# Free amino acids in skeletal muscle of CT26 tumor-bearing versus tumor-free BALB/c mice

BALB/c mice carrying subcutaneous CT26 colon carcinoma, which induces cancer cachexia, were compared with tumour-free mice. Free amino acids in skeletal muscle were quantified by targeted LC-MS after phenylisothiocyanate derivatization.

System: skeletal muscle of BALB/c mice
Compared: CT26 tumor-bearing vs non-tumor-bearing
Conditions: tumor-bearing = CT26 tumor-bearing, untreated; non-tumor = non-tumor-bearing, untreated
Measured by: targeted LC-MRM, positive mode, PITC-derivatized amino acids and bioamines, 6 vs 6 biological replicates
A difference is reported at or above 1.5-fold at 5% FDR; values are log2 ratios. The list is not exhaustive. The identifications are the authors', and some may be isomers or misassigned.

Of 20 compounds compared, none was higher and 5 lower in “tumor-bearing” than in “non-tumor”.

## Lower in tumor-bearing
Glycine: -1.6, 6/6 agree; Tyrosine: -1.2, 6/6 agree; Threonine: -0.7, 6/6 agree; Methionine: -0.7, 6/6 agree; Serine: -0.6, 6/6 agree.

Glycine shows the largest fall, followed by tyrosine, threonine, methionine and serine.